Zea mays glossy8 – B-keto acyl reductase

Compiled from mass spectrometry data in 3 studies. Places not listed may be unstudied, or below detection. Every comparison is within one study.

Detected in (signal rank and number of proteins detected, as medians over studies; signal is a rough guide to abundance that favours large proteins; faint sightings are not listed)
root; no. 540 of 1000 (2 studies, 490 to 600)
leaf; no. 670 of 1500 (1 study)

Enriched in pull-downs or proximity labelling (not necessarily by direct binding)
FEA3-TurboID pull-down vs non-transgenic pull-down, in streptavidin pull-downs from shoot apices of maize plants treated with biotin vs streptavidin pull-downs from shoot apices of maize non-transgenic plants treated with biotin: 9.7x (n=3)